## Nup53p-like protein (NCU02025), Neurospora crassa [Q1K924]

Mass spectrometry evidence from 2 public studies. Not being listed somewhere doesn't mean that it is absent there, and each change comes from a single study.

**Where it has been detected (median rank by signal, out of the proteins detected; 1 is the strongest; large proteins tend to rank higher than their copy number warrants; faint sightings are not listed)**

• conidia: rank 1400 of 3600 (1 study)
• cultured cells: rank 1500 of 2800 (1 study)
• mycelium: rank 2100 of 3600 (1 study)